# A0A3Q7G8S3 – Dihydroflavonol 4-reductase in Solanum lycopersicum

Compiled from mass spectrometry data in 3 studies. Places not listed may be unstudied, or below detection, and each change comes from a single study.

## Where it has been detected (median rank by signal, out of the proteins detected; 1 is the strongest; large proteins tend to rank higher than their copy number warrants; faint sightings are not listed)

- stamen; #400 of 2100 (1 study)
- leaf; #1300 of 2100 (1 study)

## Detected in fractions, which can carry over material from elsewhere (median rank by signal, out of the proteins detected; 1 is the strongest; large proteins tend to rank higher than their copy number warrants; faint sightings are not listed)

- phloem exudate; #360 of 1900 (1 study)